Sh3bp5 (SH3 domain-binding protein 5), Rattus norvegicus

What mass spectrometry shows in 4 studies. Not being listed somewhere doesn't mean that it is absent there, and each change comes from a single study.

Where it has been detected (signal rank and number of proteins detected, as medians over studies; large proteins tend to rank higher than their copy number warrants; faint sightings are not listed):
- heart | #3700 of 6700 (1 study)
- hippocampus | #4800 of 7700 (2 studies, 3900 to 5700)

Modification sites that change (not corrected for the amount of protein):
- S420 phosphorylation (Q91Y80): aripiprazole vs untreated, in differentiated rat L6 myotubes: 5.5x higher (n=4)
- S420 phosphorylation (Q91Y80): AICAR and A-769662 vs untreated, in differentiated rat L6 myotubes: 4.2x higher (n=3)
- S420 phosphorylation (Q91Y80): hyperosmotic stress vs untreated, in differentiated rat L6 myotubes: 3.4x higher (n=3)